Title: Proteome of human gingival keratinocytes (HGEK-16) infected with Aggregatibacter actinomycetemcomitans JP2 (rows 1–236 of 3317)

Immortalized human gingival keratinocytes were infected for 24 hours with Aggregatibacter actinomycetemcomitans JP2 at a multiplicity of infection of 100. JP2 is a highly leukotoxic clone of this oral pathobiont and is strongly associated with aggressive periodontitis in young people.

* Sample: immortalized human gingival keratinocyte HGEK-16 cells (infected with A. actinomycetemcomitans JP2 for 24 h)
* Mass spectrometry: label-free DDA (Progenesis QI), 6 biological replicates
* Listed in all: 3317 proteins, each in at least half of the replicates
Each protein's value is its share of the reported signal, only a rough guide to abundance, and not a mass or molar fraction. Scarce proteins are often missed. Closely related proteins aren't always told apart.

KRT5 (Keratin, type II cytoskeletal 5) [P13647]: 57000 ppm; KRT17 (Keratin, type I cytoskeletal 17) [Q04695]: 43000 ppm; KRT14 (Keratin, type I cytoskeletal 14) [P02533]: 36000 ppm; ACTB/POTEI/POTEJ (Actin, cytoplasmic 1) [P60709]: 30000 ppm; HSPB1 (Heat shock protein beta-1) [P04792]: 22000 ppm; TUBA1C (Tubulin alpha-1C chain) [Q9BQE3]: 12000 ppm; ENO1 (Alpha-enolase) [P06733]: 12000 ppm; TUBB (Tubulin beta chain) [P07437]: 12000 ppm; GAPDH (Glyceraldehyde-3-phosphate dehydrogenase) [P04406]: 10000 ppm; PFN1 (Profilin-1) [P07737]: 9100 ppm; KRT6A (Keratin, type II cytoskeletal 6A) [P02538]: 8600 ppm; S100A11 (Protein S100-A11) [P31949]: 8500 ppm; SFN (14-3-3 protein sigma) [P31947]: 8500 ppm; YWHAZ (14-3-3 protein zeta/delta) [P63104]: 7800 ppm; HSPA5 (Endoplasmic reticulum chaperone BiP) [P11021]: 7300 ppm; EEF1A1 (Elongation factor 1-alpha 1) [P68104]: 7100 ppm; PPIA (Peptidyl-prolyl cis-trans isomerase A) [P62937]: 6900 ppm; ACTG1 (Actin, cytoplasmic 2) [P63261]: 6700 ppm; ANXA2 (Annexin A2) [P07355]: 6300 ppm; H2BC13 (Histone H2B type 1-L) [Q99880]: 6300 ppm; CFL1 (Cofilin-1) [P23528]: 6300 ppm.
S100A6 (Protein S100-A6) [P06703]: 5800 ppm; PKM (Pyruvate kinase PKM) [P14618]: 5600 ppm; KRT16 (Keratin, type I cytoskeletal 16) [P08779]: 5600 ppm; HSPA8 (Heat shock cognate 71 kDa protein) [P11142]: 5100 ppm; CALR (Calreticulin) [P27797]: 5100 ppm; RPLP2 (Large ribosomal subunit protein P2) [P05387]: 5100 ppm; NPM1 (Nucleophosmin) [P06748]: 4900 ppm; TMSB10 (Thymosin beta-10) [P63313]: 4900 ppm; PDIA3 (Protein disulfide-isomerase A3) [P30101]: 4800 ppm; GSTP1 (Glutathione S-transferase P) [P09211]: 4700 ppm; ANXA1 (Annexin A1) [P04083]: 4700 ppm; HSP90AB1 (Heat shock protein HSP 90-beta) [P08238]: 4600 ppm; SLC3A2 (Amino acid transporter heavy chain SLC3A2) [P08195]: 4500 ppm; TUBB4B (Tubulin beta-4B chain) [P68371]: 4400 ppm; S100A2 (Protein S100-A2) [P29034]: 4300 ppm; TXN (Thioredoxin) [P10599]: 4200 ppm; H4C1 (Histone H4) [P62805]: 4200 ppm; YWHAB (14-3-3 protein beta/alpha) [P31946]: 4100 ppm; RPS27A (Ubiquitin-ribosomal protein eS31 fusion protein) [P62979]: 4100 ppm; HSPD1 (60 kDa heat shock protein, mitochondrial) [P10809]: 3800 ppm; SET (Protein SET) [Q01105]: 3700 ppm.
KRT7 (Keratin, type II cytoskeletal 7) [P08729]: 3700 ppm; YWHAE (14-3-3 protein epsilon) [P62258]: 3400 ppm; P4HB (Protein disulfide-isomerase) [P07237]: 3300 ppm; TPI1 (Triosephosphate isomerase) [P60174]: 3300 ppm; H2AC4/H2AC6/H2AC7/… (Histone H2A type 1-B/E) [P04908]: 3200 ppm; H2BC3/H2BC11/H2BC17/… (Histone H2B type 1-B) [P33778]: 3100 ppm; YWHAQ (14-3-3 protein theta) [P27348]: 3100 ppm; TPT1 (Translationally-controlled tumor protein) [P13693]: 2900 ppm; ALDOA (Fructose-bisphosphate aldolase A) [P04075]: 2900 ppm; SERPINB2 (Plasminogen activator inhibitor 2) [P05120]: 2900 ppm; HSPA1A/HSPA1B (Heat shock 70 kDa protein 1A) [P0DMV8]: 2800 ppm; HSP90AA1 (Heat shock protein HSP 90-alpha) [P07900]: 2700 ppm; HNRNPK (Heterogeneous nuclear ribonucleoprotein K) [P61978]: 2700 ppm; ATP5F1B (ATP synthase F(1) complex subunit beta, mitochondrial) [P06576]: 2600 ppm; CALM1/CALM2/CALM3 (Calmodulin-1) [P0DP23]: 2600 ppm; S100A10 (Protein S100-A10) [P60903]: 2600 ppm; HNRNPA2B1 (Heterogeneous nuclear ribonucleoproteins A2/B1) [P22626]: 2400 ppm; HSP90B1 (Endoplasmin) [P14625]: 2400 ppm; TMSB4X (Thymosin beta-4) [P62328]: 2400 ppm; S100A9 (Protein S100-A9) [P06702]: 2300 ppm; EIF5A (Eukaryotic translation initiation factor 5A-1) [P63241]: 2300 ppm.
KRT10 (Keratin, type I cytoskeletal 10) [P13645]: 2300 ppm; C1QBP (Complement component 1 Q subcomponent-binding protein, mitochondrial) [Q07021]: 2300 ppm; KRT79 (Keratin, type II cytoskeletal 79) [Q5XKE5]: 2200 ppm; VCP (Transitional endoplasmic reticulum ATPase) [P55072]: 2200 ppm; ATP5F1A (ATP synthase F(1) complex subunit alpha, mitochondrial) [P25705]: 2200 ppm; CLIC1 (Chloride intracellular channel protein 1) [O00299]: 2200 ppm; SUMO3/SUMO2 (Small ubiquitin-related modifier 3) [P55854]: 2200 ppm; RPLP0 (Large ribosomal subunit protein uL10) [P05388]: 2200 ppm; NCL (Nucleolin) [P19338]: 2200 ppm; HSPE1 (10 kDa heat shock protein, mitochondrial) [P61604]: 2100 ppm; H3-4/H3C1/H3C15/… (Histone H3.1t) [Q16695]: 2100 ppm; KRT1 (Keratin, type II cytoskeletal 1) [P04264]: 2100 ppm; TAGLN2 (Transgelin-2) [P37802]: 2000 ppm; EEF2 (Elongation factor 2) [P13639]: 2000 ppm; FLNA (Filamin-A) [P21333]: 2000 ppm; LDHA (L-lactate dehydrogenase A chain) [P00338]: 2000 ppm; ACTN1 (Alpha-actinin-1) [P12814]: 2000 ppm; ACTN4 (Alpha-actinin-4) [O43707]: 1900 ppm; PRDX5 (Peroxiredoxin-5, mitochondrial) [P30044]: 1900 ppm; PCNA (Proliferating cell nuclear antigen) [P12004]: 1900 ppm; H1-2/H1-4 (Histone H1.2) [P16403]: 1900 ppm.
KRT19 (Keratin, type I cytoskeletal 19) [P08727]: 1900 ppm; LMNA (Prelamin-A/C) [P02545]: 1900 ppm; STMN1 (Stathmin) [P16949]: 1800 ppm; KRT2 (Keratin, type II cytoskeletal 2 epidermal) [P35908]: 1800 ppm; TKT (Transketolase) [P29401]: 1700 ppm; MDH2 (Malate dehydrogenase, mitochondrial) [P40926]: 1700 ppm; HNRNPF (Heterogeneous nuclear ribonucleoprotein F) [P52597]: 1700 ppm; CANX (Calnexin) [P27824]: 1700 ppm; SERPINB5 (Serpin B5) [P36952]: 1700 ppm; PGK1 (Phosphoglycerate kinase 1) [P00558]: 1600 ppm; EEF1B2 (Elongation factor 1-beta) [P24534]: 1600 ppm; PDLIM1 (PDZ and LIM domain protein 1) [O00151]: 1600 ppm; S100A14 (Protein S100-A14) [Q9HCY8]: 1600 ppm; MYL12A/MYL12B (Myosin regulatory light chain 12A) [P19105]: 1600 ppm; PGAM1 (Phosphoglycerate mutase 1) [P18669]: 1600 ppm; LDHB (L-lactate dehydrogenase B chain) [P07195]: 1500 ppm; ANXA5 (Annexin A5) [P08758]: 1500 ppm; MIF (Macrophage migration inhibitory factor) [P14174]: 1500 ppm; HNRNPA1 (Heterogeneous nuclear ribonucleoprotein A1) [P09651]: 1500 ppm; HSPA9 (Stress-70 protein, mitochondrial) [GRP75_HUMAN]: 1500 ppm; SOD1 (Superoxide dismutase [Cu-Zn]) [P00441]: 1500 ppm.
RAN (GTP-binding nuclear protein Ran) [P62826]: 1500 ppm; EIF4A1 (Eukaryotic initiation factor 4A-I) [P60842]: 1500 ppm; ARHGDIA (Rho GDP-dissociation inhibitor 1) [P52565]: 1400 ppm; PRDX1 (Peroxiredoxin-1) [Q06830]: 1400 ppm; YBX1/YBX2 (Y-box-binding protein 1) [P67809]: 1400 ppm; MYH9/MYH13 (Myosin-9) [P35579]: 1400 ppm; SLC25A5/SLC25A31 (ADP/ATP translocase 2) [P05141]: 1400 ppm; PEBP1 (Phosphatidylethanolamine-binding protein 1) [P30086]: 1400 ppm; HNRNPD (Heterogeneous nuclear ribonucleoprotein D0) [Q14103]: 1400 ppm; H1-5 (Histone H1.5) [P16401]: 1400 ppm; TUBA4A (Tubulin alpha-4A chain) [P68366]: 1400 ppm; KRT18 (Keratin, type I cytoskeletal 18) [P05783]: 1400 ppm; S100A16 (Protein S100-A16) [Q96FQ6]: 1300 ppm; CAPG (Macrophage-capping protein) [P40121]: 1300 ppm; ATP5PD (ATP synthase peripheral stalk subunit d, mitochondrial) [O75947]: 1300 ppm; PDIA6 (Protein disulfide-isomerase A6) [Q15084]: 1300 ppm; PARK7 (Parkinson disease protein 7) [Q99497]: 1300 ppm; FKBP1A (Peptidyl-prolyl cis-trans isomerase FKBP1A) [P62942]: 1300 ppm; FASN (Fatty acid synthase) [P49327]: 1300 ppm; DPYSL5 (Dihydropyrimidinase-related protein 5) [Q9BPU6]: 1200 ppm; CAPZA1 (F-actin-capping protein subunit alpha-1) [P52907]: 1200 ppm.
ATP1A1/ATP1A4 (Sodium/potassium-transporting ATPase subunit alpha-1) [P05023]: 1200 ppm; CSTB (Cystatin-B) [P04080]: 1200 ppm; PRDX6 (Peroxiredoxin-6) [P30041]: 1200 ppm; CAP1 (Adenylyl cyclase-associated protein 1) [Q01518]: 1200 ppm; YWHAG (14-3-3 protein gamma) [P61981]: 1200 ppm; SERPINH1 (Serpin H1) [P50454]: 1200 ppm; HNRNPL (Heterogeneous nuclear ribonucleoprotein L) [P14866]: 1200 ppm; BSG (Basigin) [P35613]: 1200 ppm; FABP5 (Fatty acid-binding protein 5) [Q01469]: 1200 ppm; HNRNPU (Heterogeneous nuclear ribonucleoprotein U) [Q00839]: 1100 ppm; LCP1 (Plastin-2) [P13796]: 1100 ppm; EEF1D (Elongation factor 1-delta) [E9PRY8]: 1100 ppm; HNRNPH1 (Heterogeneous nuclear ribonucleoprotein H) [P31943]: 1100 ppm; YWHAH (14-3-3 protein eta) [Q04917]: 1100 ppm; RPSA (Small ribosomal subunit protein uS2) [P08865]: 1100 ppm; TUBB6 (Tubulin beta-6 chain) [Q9BUF5]: 1100 ppm; AHCY (Adenosylhomocysteinase) [P23526]: 1100 ppm; RPL17 (Large ribosomal subunit protein uL22) [P18621]: 1100 ppm; CYB5B (Cytochrome b5 type B) [O43169]: 1100 ppm; ARF1/ARF3 (ADP-ribosylation factor 1) [P84077]: 1100 ppm; BASP1 (Brain acid soluble protein 1) [P80723]: 1000 ppm.
PPIB (Peptidyl-prolyl cis-trans isomerase B) [P23284]: 1000 ppm; PRKCSH (Glucosidase 2 subunit beta) [K7ELL7]: 1000 ppm; RAB7A (Ras-related protein Rab-7a) [P51149]: 1000 ppm; RPS8 (Small ribosomal subunit protein eS8) [P62241]: 1000 ppm; FSCN1 (Fascin) [Q16658]: 1000 ppm; MYL6 (Myosin light polypeptide 6) [P60660]: 1000 ppm; HDGF (Hepatoma-derived growth factor) [P51858]: 1000 ppm; CCT3 (T-complex protein 1 subunit gamma) [P49368]: 1000 ppm; TRIM28 (Transcription intermediary factor 1-beta) [Q13263]: 1000 ppm; PLEC (Plectin) [Q15149]: 970 ppm; DBI (Acyl-CoA-binding protein) [P07108]: 970 ppm; CKB (Creatine kinase B-type) [P12277]: 960 ppm; PA2G4 (Proliferation-associated protein 2G4) [Q9UQ80]: 960 ppm; CCT2 (T-complex protein 1 subunit beta) [P78371]: 930 ppm; S100A8 (Protein S100-A8) [P05109]: 930 ppm; PSMA5 (Proteasome subunit alpha type-5) [P28066]: 920 ppm; HNRNPC (Heterogeneous nuclear ribonucleoproteins C1/C2) [G3V4C1]: 920 ppm; NAP1L1 (Nucleosome assembly protein 1-like 1) [P55209]: 900 ppm; PABPC1 (Polyadenylate-binding protein 1) [P11940]: 890 ppm; CBR1 (Carbonyl reductase [NADPH] 1) [P16152]: 890 ppm; SYNCRIP (Heterogeneous nuclear ribonucleoprotein Q) [O60506]: 880 ppm.
RPS2 (Small ribosomal subunit protein uS5) [P15880]: 880 ppm; SLC7A5 (Large neutral amino acids transporter small subunit 1) [Q01650]: 870 ppm; CCT6A (T-complex protein 1 subunit zeta) [P40227]: 870 ppm; RANBP1 (Ran-specific GTPase-activating protein) [P43487]: 870 ppm; STIP1 (Stress-induced-phosphoprotein 1) [P31948]: 870 ppm; CCT8 (T-complex protein 1 subunit theta) [P50990]: 850 ppm; PTMA (Prothymosin alpha) [P06454]: 850 ppm; EZR/CROCC (Ezrin) [P15311]: 850 ppm; ERH (Enhancer of rudimentary homolog) [P84090]: 850 ppm; KRT15 (Keratin, type I cytoskeletal 15) [P19012]: 830 ppm; LAMP1 (Lysosome-associated membrane glycoprotein 1) [P11279]: 830 ppm; NACA (Nascent polypeptide-associated complex subunit alpha, muscle-specific form) [E9PAV3]: 830 ppm; SRSF1 (Serine/arginine-rich splicing factor 1) [Q07955]: 820 ppm; MSN (Moesin) [P26038]: 820 ppm; SOD2 (Superoxide dismutase [Mn], mitochondrial) [P04179]: 810 ppm; RPL12 (Large ribosomal subunit protein uL11) [P30050]: 800 ppm; AHNAK (Neuroblast differentiation-associated protein AHNAK) [Q09666]: 800 ppm; PTBP1/PTBP2 (Polypyrimidine tract-binding protein 1) [P26599]: 800 ppm; HLA-A (HLA class I histocompatibility antigen, A alpha chain) [P04439]: 800 ppm; NME1-NME2 (Nucleoside diphosphate kinase) [Q32Q12]: 770 ppm; RPL23 (Large ribosomal subunit protein uL14) [P62829]: 770 ppm.
RPL7A (Large ribosomal subunit protein eL8) [P62424]: 760 ppm; VDAC2 (Non-selective voltage-gated ion channel VDAC2) [P45880]: 750 ppm; PCBP1 (Poly(rC)-binding protein 1) [Q15365]: 750 ppm; PLS3 (Plastin-3) [P13797]: 750 ppm; RPS28 (Small ribosomal subunit protein eS28) [P62857]: 750 ppm; HMGB1 (High mobility group protein B1) [P09429]: 750 ppm; UBE2N (Ubiquitin-conjugating enzyme E2 N) [P61088]: 740 ppm; SH3BGRL3 (SH3 domain-binding glutamic acid-rich-like protein 3) [Q9H299]: 740 ppm; HINT1 (Adenosine 5'-monophosphoramidase HINT1) [P49773]: 740 ppm; HNRNPAB (Heterogeneous nuclear ribonucleoprotein A/B) [D6R9P3]: 730 ppm; PEDS1-UBE2V1 (HCG2044781) [I3L0A0]: 730 ppm; APMAP (Adipocyte plasma membrane-associated protein) [Q9HDC9]: 730 ppm; RPS19 (Small ribosomal subunit protein eS19) [P39019]: 730 ppm; CSTA (Cystatin-A) [P01040]: 730 ppm; RPS17 (Small ribosomal subunit protein eS17) [P08708]: 720 ppm; RPL9 (Large ribosomal subunit protein uL6) [P32969]: 720 ppm; UBE2L3 (Ubiquitin-conjugating enzyme E2 L3) [P68036]: 720 ppm; RPL23A (60S ribosomal protein L23a) [K7EJV9]: 720 ppm; RPS3 (Small ribosomal subunit protein uS3) [P23396]: 700 ppm; RPL7 (Large ribosomal subunit protein uL30) [P18124]: 700 ppm; CCT4 (T-complex protein 1 subunit delta) [P50991]: 700 ppm.
IQGAP1/IQGAP2 (Ras GTPase-activating-like protein IQGAP1) [P46940]: 690 ppm; ERP29 (Endoplasmic reticulum resident protein 29) [P30040]: 690 ppm; FLNB (Filamin-B) [O75369]: 690 ppm; HNRNPDL (Heterogeneous nuclear ribonucleoprotein D-like) [O14979]: 680 ppm; ITGB1 (Integrin beta-1) [P05556]: 680 ppm; GDI2 (Rab GDP dissociation inhibitor beta) [P50395]: 680 ppm; PSMA7 (Proteasome subunit alpha type-7) [O14818]: 670 ppm; LIMA1 (LIM domain and actin-binding protein 1) [F8VQE1]: 660 ppm; CLTC (Clathrin heavy chain 1) [Q00610]: 660 ppm; RPL3 (Large ribosomal subunit protein uL3) [P39023]: 660 ppm; UBA1 (Ubiquitin-like modifier-activating enzyme 1) [P22314]: 660 ppm; RNH1 (Ribonuclease inhibitor) [P13489]: 660 ppm; RPS18 (Small ribosomal subunit protein uS13) [P62269]: 650 ppm; EIF4H (Eukaryotic translation initiation factor 4H) [Q15056]: 650 ppm; EPPK1 (Epiplakin) [P58107]: 650 ppm; KRT8 (Keratin, type II cytoskeletal 8) [P05787]: 650 ppm; TPM3 (Epididymis luminal protein 189) [Q5HYB6]: 650 ppm; ALDH1A3 (Retinaldehyde dehydrogenase 3) [P47895]: 630 ppm; RPL19 (Large ribosomal subunit protein eL19) [P84098]: 630 ppm; RPS7 (Small ribosomal subunit protein eS7) [P62081]: 630 ppm; EEF1G (Elongation factor 1-gamma) [P26641]: 630 ppm.
FTH1 (Ferritin heavy chain) [P02794]: 630 ppm; FTL (Ferritin light chain) [P02792]: 630 ppm; RPL6 (Large ribosomal subunit protein eL6) [Q02878]: 620 ppm; PHB2 (Prohibitin-2) [Q99623]: 620 ppm; RPL4 (Large ribosomal subunit protein uL4) [P36578]: 620 ppm.

The basal epithelial keratins 5, 14 and 17 are among the top entries, alongside actin, tubulins and glycolytic enzymes, with keratin 6A a little lower, as expected for stratified epithelial cells.